# Peg12 – FRAT3 in Mus musculus

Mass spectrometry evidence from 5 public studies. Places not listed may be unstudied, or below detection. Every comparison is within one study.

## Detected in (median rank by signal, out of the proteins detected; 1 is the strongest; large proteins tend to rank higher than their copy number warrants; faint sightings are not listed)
neural progenitor cells; rank 2000 of 6300 (1 study)
somites; rank 3400 of 7500 (1 study)
anterior presomitic mesoderm; rank 3500 of 7500 (1 study)
posterior presomitic mesoderm; rank 3500 of 7400 (1 study)
spinal cord stem cell cultures; rank 4400 of 7700 (1 study)

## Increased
mouse embryonic stem cell-derived gastruloids; 96 h vs 0 h: quantified only in 96 h (n=3)
mouse embryonic stem cell-derived gastruloids; 120 h vs 0 h: quantified only in 120 h (n=3)

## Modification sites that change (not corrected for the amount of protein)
S95 phosphorylation (Q9WVA7): mouse embryonic stem cells grown in SILAC medium; etoposide (0.5 µM, 4 h) vs untreated: 1.6x lower (n=2)